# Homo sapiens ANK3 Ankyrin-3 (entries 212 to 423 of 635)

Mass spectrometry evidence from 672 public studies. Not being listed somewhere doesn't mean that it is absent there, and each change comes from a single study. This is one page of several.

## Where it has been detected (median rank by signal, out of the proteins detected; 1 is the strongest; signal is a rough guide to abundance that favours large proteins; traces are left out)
liver metastasis	#2400 of 7000 (1 study)
RERF-LC-KJ cells	#1700 of 3300 (1 study)
skin	#1800 of 3700 (5 studies, 680 to 2500)
BE(2)-C cells	#2500 of 7400 (1 study)
intestine	#1400 of 2200 (1 study)
H9 embryonic stem cells	#2000 of 4600 (1 study)
breast	#2400 of 6600 (2 studies)
hepatocytes	#2100 of 5100 (1 study)
esophageal epithelium	#1500 of 2500 (1 study)
HEK293T cells	#2400 of 6300 (26 studies, middle half 2100 to 3500)
bronchial epithelial cells (Homo sapiens with Severe acute respiratory syndrome-related coronavirus)	#2300 of 5400 (1 study)
SNU-423 cells	#2500 of 6600 (1 study)
PC-3 and PC-3M cells	#1600 of 2600 (1 study)
olfactory mucosa	#1800 of 3300 (1 study)
A549 cells (Homo sapiens with Influenza A virus)	#2900 of 8800 (2 studies, 2100 to 3800)
MKN45 cells	#1500 of 2400 (1 study)
liver	#2300 of 5300 (7 studies, 1700 to 4100)
DLD-1 cells	#2100 of 4600 (7 studies, 1200 to 3300)
ileum	#1900 of 3500 (1 study)
PC-3 cells	#2400 of 5800 (8 studies, middle half 2000 to 2800)
Huh1 cells	#2400 of 5900 (2 studies, 560 to 4300)
KM12C cells	#2600 of 6800 (1 study)
bronchial epithelial cells (Homo sapiens with Severe acute respiratory syndrome coronavirus 2)	#2300 of 5400 (1 study)
Huh7 cells (Homo sapiens with MERS coronavirus)	#2600 of 6900 (1 study)
naive pluripotent stem cells	#2100 of 4300 (1 study)
Calu-3 cells	#2800 of 7400 (2 studies, 1700 to 3800)
iPSC-derived myoblasts	#2400 of 5700 (1 study)
MDA-MB-231-LM2 cells	#2400 of 5600 (1 study)
cartilage chondrocytes	#1800 of 3100 (1 study)
MDA-MB-231 cells	#2600 of 6600 (6 studies, 2300 to 5400)
iPSC-derived cardiomyocyte differentiation culture	#2200 of 4400 (1 study)
HaCaT cells	#2800 of 7100 (4 studies, 1600 to 3900)
SW1463 cells	#3000 of 8600 (1 study)
MCF-7 cells	#2400 of 5200 (26 studies, middle half 1500 to 2700)
pancreatic tumor	#3000 of 8200 (2 studies, 2800 to 3200)
synovial membrane	#2800 of 7000 (1 study)
lung tumor	#2500 of 5700 (4 studies, 1200 to 3400)
SK-N-BE(2) cells	#2700 of 6600 (2 studies, 1500 to 3900)
HEK293 cells	#2800 of 7100 (32 studies, middle half 2200 to 3700)
stem cell-derived cerebral organoids	#2500 of 5600 (1 study)
Huh7 xenograft tumor (Homo sapiens with Mus musculus)	#2200 of 4400 (1 study)
22Rv1 cells	#2400 of 5200 (5 studies, 1700 to 2900)
renal proximal tubular epithelial cells	#2900 of 7500 (1 study)
aortic smooth muscle cells	#2400 of 5300 (1 study)
A2780 cells	#2900 of 7300 (3 studies, 2700 to 4100)
HBEC3-KT cells	#2300 of 4600 (1 study)
NLF cells	#2000 of 3600 (1 study)
mammary epithelial and breast cancer cell lines	#2200 of 4300 (1 study)
cardiac fibroblasts	#2100 of 3900 (1 study)
OVCAR-3 cells	#3200 of 8700 (2 studies, 2500 to 3900)
H460 cells	#1900 of 3000 (1 study)
low-grade serous ovarian carcinoma cell lines	#2600 of 5500 (1 study)
293T cells	#3100 of 7600 (1 study)
bone marrow mesenchymal stromal cells	#2700 of 5800 (1 study)
K029A cells	#2800 of 6300 (1 study)
Ewing sarcoma cells	#3000 of 7300 (1 study)
placenta barrier model	#3000 of 7000 (1 study)
olfactory bulb	#2100 of 3300 (1 study)
293T cells (Homo sapiens with Severe acute respiratory syndrome coronavirus 2)	#3100 of 7600 (1 study)
brown adipocytes	#2000 of 3100 (1 study)
iPSC-derived dopaminergic neurons	#3300 of 8800 (1 study)
CD4+CCR6+ T cells	#2600 of 5000 (1 study)
breast tumor	#2500 of 4600 (5 studies, 1700 to 2800)
SUM159PT cells	#2800 of 6000 (4 studies, 660 to 3500)
T-REx-293 cells	#3100 of 7100 (2 studies, 2900 to 3200)
intestinal epithelial cell monolayers	#2700 of 5500 (1 study)
OECM-1 cells	#3000 of 6700 (1 study)
iPSC-derived astrocytes (Homo sapiens with JC polyomavirus)	#3200 of 7600 (1 study)
perirhinal cortex	#2600 of 4900 (1 study)
Expi293F cells	#2200 of 3400 (1 study)
renal proximal tubular epithelial cells (Homo sapiens with BK polyomavirus)	#3200 of 7500 (1 study)
trophoblast stem cells	#2400 of 4400 (1 study)
colorectal tumor	#2700 of 5100 (4 studies, 1900 to 4300)
glioblastoma	#3000 of 6400 (3 studies, 1500 to 3200)
PNT1A cells	#2800 of 5300 (1 study)
mitral valve	#2100 of 3000 (1 study)
transplanted colon organoids	#2600 of 4700 (1 study)
tear fluid	#2200 of 3200 (2 studies, 2000 to 2300)
skin organoid epidermis	#3200 of 7100 (1 study)
OKF6/TERT1 cells	#2500 of 4100 (1 study)
neural progenitor cells	#3300 of 7500 (2 studies, 2600 to 4100)
metastatic pancreatic ductal adenocarcinoma tumor	#3200 of 7000 (1 study)
SW620 cells	#3200 of 6700 (4 studies, 2400 to 3600)
HAP1 cells	#3300 of 7200 (8 studies, middle half 2800 to 3900)
urinary bladder	#2600 of 4600 (1 study)
A375 cells	#3100 of 6200 (8 studies, middle half 2900 to 3600)
colorectal adenoma	#3100 of 6300 (2 studies, 2100 to 4100)
NT2-D1 cells	#2700 of 4800 (1 study)
oral squamous cell carcinoma	#2600 of 4600 (1 study)
CD34+ hematopoietic stem/progenitor cells	#3300 of 7000 (1 study)
K562 cells	#3400 of 7500 (6 studies, 440 to 5000)
H441 cells	#3500 of 7700 (2 studies, 3000 to 3900)
Huh7 cells (Homo sapiens with Severe acute respiratory syndrome coronavirus 2)	#3000 of 5900 (2 studies, 2600 to 3500)
NCI-H292 cells	#3100 of 6000 (1 study)
stratum corneum	#2400 of 3500 (1 study)
BT-549 cells	#3100 of 5900 (2 studies, 1800 to 4300)
patient-derived tumoroids	#3200 of 6600 (1 study)
jejunal enterocytes	#3100 of 6200 (1 study)
skin-derived mast cells	#2600 of 4100 (1 study)
NCI-H929 cells	#3700 of 8500 (1 study)
Huh7 cells	#3500 of 7600 (5 studies, 2300 to 4400)
IGROV1 cells	#2900 of 5200 (1 study)
EBC-1 cells	#3400 of 7100 (1 study)
A549 cells (Homo sapiens with Simian adenovirus Y25 with Severe acute respiratory syndrome coronavirus 2)	#3200 of 6400 (1 study)
LS174T cells	#2800 of 4700 (2 studies, 2400 to 3200)
cultured cancer cells	#3700 of 8300 (1 study)
giant cell tumor of bone cells	#3400 of 7000 (1 study)
endometrium	#2600 of 4000 (1 study)
Huh7 cells (Homo sapiens with SARS coronavirus)	#3400 of 6500 (1 study)
iPSC-derived astrocytes	#3500 of 6800 (4 studies, 3100 to 4800)
iPSC-derived midbrain progenitor cells	#3400 of 6700 (1 study)
HEK293 Flp-In cells	#3900 of 8400 (1 study)
MFM223 and MDA-MB-231 cells	#3500 of 6900 (1 study)
NB1 cells	#3900 of 8300 (2 studies, 3700 to 4100)
KM12SM cells	#3500 of 6700 (1 study)
143B cells	#2900 of 4500 (1 study)
aortic valve	#2600 of 3800 (1 study)
T cells	#2700 of 4000 (1 study)
MDA-MB-415 cells	#2700 of 4000 (1 study)
mesenchymal stem cells	#3600 of 6900 (2 studies, 2900 to 4200)
NCI-H660 cells	#4200 of 9500 (1 study)
pericytes	#3500 of 6500 (1 study)
Panc 10.05 cells	#3200 of 5500 (1 study)
cervical squamous cell carcinoma cells	#3500 of 6300 (1 study)
SW480 cells	#3600 of 6800 (2 studies, 3400 to 4000)
Flp-In 293 cells	#3900 of 7700 (1 study)
astrocytes	#3100 of 4800 (2 studies, 2700 to 3500)
SCC13 cells	#2900 of 4400 (1 study)
Mast97 cells	#4200 of 8700 (1 study)
brain organoids (Homo sapiens with Oropouche virus)	#3200 of 5200 (1 study)
HEK293A cells	#3000 of 4400 (1 study)
CaOV3 cells	#3200 of 5000 (1 study)
A549 cells	#3900 of 7400 (9 studies, middle half 3600 to 4800)
U-87 MG cells	#3900 of 7400 (1 study)
SH-SY5Y cells	#4200 of 8600 (6 studies, 1500 to 6000)
QBI-293 cells	#3800 of 7000 (1 study)
A549-ACE2 cells	#3600 of 6300 (1 study)
jejunal mucosa	#3600 of 6400 (1 study)
astrocytes (Homo sapiens with Human immunodeficiency virus 1 with Severe acute respiratory syndrome coronavirus 2)	#3400 of 5600 (1 study)
GAMG cells	#3900 of 7400 (1 study)
HepG2 cells	#3900 of 7300 (4 studies, 2200 to 5100)
astrocytes (Homo sapiens with Severe acute respiratory syndrome coronavirus 2)	#3400 of 5600 (1 study)
A549-ACE2 cells (Homo sapiens with Severe acute respiratory syndrome coronavirus 2)	#3700 of 6300 (1 study)
pericytes (Homo sapiens with Human immunodeficiency virus 1 with Severe acute respiratory syndrome coronavirus 2)	#3700 of 6500 (1 study)
bile duct	#3200 of 4600 (1 study)
iPSC-derived endothelial cells	#3800 of 6700 (1 study)
synovial fibroblasts	#3600 of 6000 (1 study)
HCT116 cells	#4000 of 7000 (10 studies, middle half 3200 to 4100)
N/TERT keratinocytes	#3200 of 4700 (1 study)
AsPC-1 cells	#3900 of 6700 (1 study)
pericytes (Homo sapiens with Severe acute respiratory syndrome coronavirus 2)	#3800 of 6500 (1 study)
medulloblastoma	#4200 of 7700 (2 studies, 2800 to 5600)
HCCLM3 cells	#3600 of 5800 (1 study)
MAST109 cells	#4500 of 8700 (1 study)
H4 cells	#3500 of 5100 (1 study)
1321N1 cells	#5100 of 11000 (1 study)
SK-MEL-28 cells	#5100 of 11000 (1 study)
granulosa cells	#3800 of 5700 (1 study)
HUVEC-CS cells	#4000 of 5900 (1 study)
HaCaT cells (Homo sapiens with Human alphaherpesvirus 1)	#3900 of 5800 (1 study)
pluripotent stem cells	#3900 of 5600 (1 study)
HFFF-TERT fibroblasts (Homo sapiens with human cytomegalovirus)	#4500 of 7300 (1 study)
SW1990 cells	#4500 of 7000 (1 study)
KCNR cells	#5100 of 8700 (1 study)
PSN1 cells	#5200 of 8900 (1 study)
ARPE-19 cells	#5000 of 8300 (1 study)
DAOY cells	#4600 of 7000 (1 study)
RKO cells	#4800 of 7400 (1 study)
WM239A cells	#4800 of 7200 (1 study)
cholangiocytes	#4900 of 7500 (1 study)
U2OS cells	#5100 of 8000 (3 studies, 4200 to 5400)
SK-MEL-147 cells	#5300 of 8000 (1 study)
medulloblastoma tumor	#5600 of 8300 (1 study)
lymphoma cell lines	#6200 of 9100 (1 study)
Merkel cell carcinoma xenograft tumor (Homo sapiens with Mus musculus)	#7100 of 11000 (1 study)

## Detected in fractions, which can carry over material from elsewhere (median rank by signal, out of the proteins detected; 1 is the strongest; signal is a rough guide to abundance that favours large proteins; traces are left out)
angular gyrus, sarkosyl-insoluble fraction	#18 of 7500 (1 study)
brain, sarkosyl-insoluble fraction	#52 of 2500 (1 study)
cerebral cortex, insoluble fraction	#79 of 1200 (1 study)
cerebral cortex, synaptoneurosomes	#190 of 5400 (1 study)
angular gyrus, Sarkosyl-soluble fraction	#230 of 4000 (1 study)
LNCaP cells, extracellular vesicles	#270 of 3800 (1 study)
MRC-5 cells, membranes	#140 of 870 (1 study)
cerebral cortex, sarkosyl-insoluble fraction	#220 of 1800 (1 study)
spinal cord, synaptoneurosomes	#410 of 5500 (1 study)
middle frontal gyrus, membranes	#240 of 1700 (1 study)
brain white matter, myelin	#410 of 4600 (1 study)
hippocampus, extracellular vesicles	#190 of 870 (1 study)
blood plasma, depleted of abundant proteins	#400 of 1500 (2 studies, 240 to 560)
MDA-MB-231 cells, mitochondria	#520 of 2100 (1 study)
hippocampus, lysis buffer extract	#840 of 4300 (1 study)
PC-3 cells, extracellular vesicles	#820 of 3600 (1 study)
HEK293 cells, mitochondria	#760 of 2900 (1 study)
brain, extracellular vesicles	#700 of 2400 (2 studies, 400 to 990)
Huh7 cells, nucleus	#1000 of 4200 (1 study)
hippocampus, RIPA buffer extract	#1200 of 4200 (1 study)
glioblastoma cells, mitochondria-associated membranes	#1900 of 7500 (1 study)
engineered vascular tissue, ECM-enriched extract (guanidine)	#2300 of 7800 (1 study)

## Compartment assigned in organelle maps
nucleosol (UniProt gives cytoplasm and cytoskeleton)	HCC827 cells, NCI-H322 cells
chromatin (UniProt gives cytoplasm and cytoskeleton)	CFBE41o- cells

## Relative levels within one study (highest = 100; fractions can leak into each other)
prostate cancer cell lines 100, autonomic ganglia cancer cell lines 95, esophagus cancer cell lines 72, ovary cancer cell lines 68, down to pleura cancer cell lines 18
HCC1569 cells 100, MCF7 cells 87, LCC2 cells 75, SK-BR-3 cells 74, down to BT-549 cells 35
HCC1419 cells 100, HCC38 cells 80, MCF7 cells 74, T47D cells 71, down to MDA-MB-157 cells 32
SUM185PE cells 100, HCC1599 cells 71, MDA-MB-468 cells 63, HCC2157 cells 49, down to BT-549 cells 23
HCC1599 cells 100, SUM185PE cells 81, MDA-MB-468 cells 53, HCC2157 cells 38, down to BT-549 cells 15
induced pluripotent stem cells 100, embryoid bodies 62, foreskin fibroblasts 16
induced pluripotent stem cells 100, HT-29 cells 64, RKO cells 10
embryonic stem cells 100, embryoid bodies 97, foreskin fibroblasts 54
embryoid bodies 100, embryonic stem cells 56, foreskin fibroblasts 42
A375 cells 100, G-361 cells 23, RPMI-7951 cells 14, SK-MEL-3 cells 6, down to SH-4 cells 2
SU.86.86 cells 100, TT cells 70, KYSE-270 cells 41, COR-L24 cells 34
embryonic stem cells 100
induced pluripotent stem cells 100, iPSC-derived endothelial cells 20, HUVEC 6